Multiple C2 and transmembrane domain-containing protein 2 (Mctp2), Mus musculus [Q5RJH2]

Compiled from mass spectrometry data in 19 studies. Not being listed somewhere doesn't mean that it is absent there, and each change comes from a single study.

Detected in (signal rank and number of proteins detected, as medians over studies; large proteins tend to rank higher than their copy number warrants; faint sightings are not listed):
- mini-oocytes	rank 1300 of 6000 (1 study)
- pelvis	rank 2000 of 6100 (1 study)
- full-grown oocytes	rank 1700 of 4200 (1 study)
- natural killer cells	rank 2400 of 4600 (2 studies, 2000 to 2800)
- MII oocytes	rank 2700 of 5200 (2 studies, 2200 to 3100)
- late 1-cell embryo	rank 2700 of 5200 (2 studies, 2400 to 3000)
- forearm bone	rank 3000 of 6400 (1 study)
- late 2-cell embryo	rank 2700 of 5200 (2 studies, 2700 to 2800)
- femur	rank 3000 of 6200 (1 study)
- oocytes	rank 2400 of 3700 (1 study)
- colon epithelium (Mus musculus with Citrobacter rodentium)	rank 3600 of 6300 (1 study)
- liver	rank 4000 of 6200 (2 studies, 3300 to 4700)
- colon epithelial cells	rank 4500 of 7300 (2 studies, 4400 to 4600)
- Th17 cells	rank 4200 of 6000 (1 study)
- T cells	rank 5100 of 7400 (1 study)
- pancreas	rank 5500 of 7900 (1 study)

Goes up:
- splenic CD23+ B cells from mice, purified and stimulated in vitro | TLR9 ligand added vs none, in wild-type B cells stimulated with anti-IgM and anti-CD40 | 2.7-fold (n=4)
- splenic CD23+ B cells from mice, purified and stimulated in vitro | TLR9 ligand added vs none, in Rock1 knockout B cells stimulated with anti-IgM and anti-CD40 | 2.7-fold (n=4)
- oocyte-like cells (mini-oocytes) induced in culture from mouse embryonic stem cells vs fully grown oocytes collected from ovaries of mice | 4F mini-oocytes (day 21) vs in vivo fully grown oocytes | 2-fold (n=3)
- oocyte-like cells (mini-oocytes) induced in culture from mouse embryonic stem cells vs fully grown oocytes collected from ovaries of mice | 8F mini-oocytes (day 21) vs in vivo fully grown oocytes | 1.7-fold (n=3)

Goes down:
- mouse oocytes and preimplantation embryos | 8-cell embryo vs 4-cell embryo | 1.6-fold (n=3)
- membrane fraction of bone marrow cells from INR leukemic mice cultured ex vivo | methyl beta-cyclodextrin (24 h) vs vehicle | 1.7-fold (n=3)
- CD8+ T cells from wild-type mice | CD3/CD28 stimulation for 48 h vs not stimulated, Foxk1 knockout | 4.3-fold (n=4)

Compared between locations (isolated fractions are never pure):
- Mus musculus | pDC vs cDC1 | quantified only in pDC (n=4)
- Mus musculus | pDC vs cDC2 | 37-fold higher (n=4)